Plastin 1 (Pls1) in Rattus norvegicus

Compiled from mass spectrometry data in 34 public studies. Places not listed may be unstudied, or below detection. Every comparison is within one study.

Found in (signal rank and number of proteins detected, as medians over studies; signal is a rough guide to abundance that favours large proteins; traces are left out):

- bone marrow mesenchymal stromal cells; #120 of 7300 (1 study)
- urine; #260 of 1900 (1 study)
- INS-1 cells; #480 of 5000 (1 study)
- kidney; #570 of 6200 (4 studies, 280 to 660)
- INS-1E cells; #650 of 6300 (2 studies, 580 to 720)
- kidney tubules; #960 of 5900 (1 study)
- trigeminal ganglion; #900 of 4800 (1 study)
- colon; #570 of 1800 (1 study)
- neurointermediate lobe of pituitary; #1200 of 7400 (2 studies, 1100 to 1300)
- bronchoalveolar lavage fluid; #560 of 1100 (1 study)
- liver; #1100 of 3700 (7 studies, 840 to 2100)
- heart primordium; #1800 of 7200 (1 study)
- glomerulus; #1800 of 6200 (1 study)
- cochlea; #1000 of 2000 (1 study)
- cerebellar white matter; #1700 of 4900 (1 study)
- lung; #2100 of 7600 (2 studies, 1900 to 2300)
- frontal cortex; #2000 of 6700 (1 study)
- spinal cord; #2000 of 6700 (2 studies, 1300 to 2800)
- hippocampus; #2100 of 6800 (4 studies, 1300 to 3800)
- brain; #1700 of 3900 (3 studies, 1600 to 2600)
- primary hepatocytes; #1500 of 2200 (1 study)
- cultured neuronal cells; #4200 of 6300 (1 study)

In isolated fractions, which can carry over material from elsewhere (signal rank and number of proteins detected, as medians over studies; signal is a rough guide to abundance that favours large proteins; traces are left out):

- INS-1E cells, cytoplasm; #350 of 6800 (1 study)
- juxtamedullary renal cortex, depleted of abundant proteins; #250 of 1500 (1 study)
- outer renal cortex, depleted of abundant proteins; #330 of 1500 (1 study)
- INS-1E cells, nucleus; #1100 of 9300 (1 study)

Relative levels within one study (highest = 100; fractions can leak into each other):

- kidney 100, lung 18, testis 2
- fractions of INS-1E cells: cytoplasm 100, whole 33, nucleus 28, membranes 2

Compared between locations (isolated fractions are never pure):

- Rattus norvegicus; brain vs liver: 1.5x lower (n=3)
- Rattus norvegicus INS-1E cells; cytoplasm vs total lysate: 2.2x higher (n=3)
- Rattus norvegicus INS-1E cells; membrane fraction vs total lysate: 17x lower (n=3)
- Rattus norvegicus; kidney vs liver: 2.1x higher (n=3)
- Rattus norvegicus; tubules vs glomeruli, after ex vivo perifusion: 3.3x higher (n=3)
- Rattus norvegicus; lung vs kidney: 6x lower (n=4)
- Rattus norvegicus; testis vs kidney: 58x lower (n=4)
- Rattus norvegicus; testis vs liver: quantified only in liver (n=3)